# Protein changes in human HFF-1 fibroblasts 12 hours after monkeypox virus infection

Human HFF-1 foreskin fibroblasts were infected with a clinical monkeypox virus isolate at a multiplicity of infection of 3 and compared with mock-infected cells collected at 12 hours. Whole-cell lysates were analysed by label-free proteomics. Poxviruses replicate in the cytoplasm and gradually suppress host gene expression while remodelling host signalling.

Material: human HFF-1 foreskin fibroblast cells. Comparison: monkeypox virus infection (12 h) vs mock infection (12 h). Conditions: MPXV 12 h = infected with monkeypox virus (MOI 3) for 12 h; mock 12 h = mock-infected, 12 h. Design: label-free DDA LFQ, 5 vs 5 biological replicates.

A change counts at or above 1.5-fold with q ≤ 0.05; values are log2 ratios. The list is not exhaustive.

Of 3055 proteins tested, 3 were higher and 15 lower in “MPXV 12 h” than in “mock 12 h”.

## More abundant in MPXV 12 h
RRM2, Ribonucleoside-diphosphate reductase subunit M2: +2.6, q=0.002
PTGS2, Prostaglandin G/H synthase 2: +1.3, q=0.03
SMS, Spermine synthase: +1.2, q=0.02

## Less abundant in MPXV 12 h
MXRA8, Matrix remodeling-associated protein 8: -2.0, q=0.0001
COL1A1, Collagen alpha-1(I) chain: -1.6, q=5e-07
COL1A2, Collagen alpha-2(I) chain: -1.6, q=3e-06
SPARC, SPARC: -1.5, q=0.0008
TRIM25, E3 ubiquitin/ISG15 ligase TRIM25: -1.3, q=0.0002
TPM2, Tropomyosin beta chain: -1.2, q=0.001
TPM1, Tropomyosin alpha-1 chain: -1.2, q=3e-06
GPC1, Glypican-1: -1.2, q=0.0007
CD248, Endosialin: -1.2, q=0.003
THBS1, Thrombospondin-1: -1.0, q=8e-05
APLP2, Amyloid beta precursor like protein 2: -1.0, q=0.01
LOXL2, Lysyl oxidase homolog 2: -0.8, q=0.01
CEMIP, Cell migration-inducing and hyaluronan-binding protein: -0.8, q=0.0006
GREM1, Gremlin-1: -0.7, q=0.04
COL12A1, Collagen alpha-1(XII) chain: -0.7, q=0.02

Most of the decreases are extracellular-matrix and secreted proteins: type I and XII collagens, SPARC, thrombospondin-1, lysyl oxidase homolog 2 and gremlin-1. Prostaglandin G/H synthase 2 (COX-2) and host RRM2, the small subunit of ribonucleotide reductase that makes DNA precursors, go up. The tropomyosins TPM1 and TPM2 and the ISG15 ligase TRIM25 also go down.